Staphylococcus aureus SAOUHSC_00866 (D-isomer specific 2-hydroxyacid dehydrogenase, NAD binding domain protein)

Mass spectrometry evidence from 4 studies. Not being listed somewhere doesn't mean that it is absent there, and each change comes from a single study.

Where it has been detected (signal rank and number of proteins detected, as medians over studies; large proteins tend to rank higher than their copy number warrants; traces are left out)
cultured cells; rank 630 of 1600 (4 studies, 450 to 690)

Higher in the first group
A549 cell infection environment vs TSB medium, in ciprofloxacin-resistant Staphylococcus aureus (strain NCTC 8325 background): 1.9× (n=3)
A549 cell infection environment vs TSB medium, in ciprofloxacin-sensitive Staphylococcus aureus (strain NCTC 8325 background): 1.5× (n=3)